Title: Vitis vinifera FAM86 N-terminal domain-containing protein (VIT_14s0128g00100)

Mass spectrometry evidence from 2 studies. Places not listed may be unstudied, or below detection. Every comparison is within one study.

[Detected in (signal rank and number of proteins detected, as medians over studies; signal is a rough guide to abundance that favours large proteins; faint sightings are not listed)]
- berry skin (Vitis vinifera with Vitis berlandieri with Vitis riparia) | rank 470 of 1000 (1 study)
- leaf petiole (Vitis vinifera with Grapevine red blotch virus) | rank 1800 of 4000 (1 study)
- leaf petiole | rank 2000 of 3900 (1 study)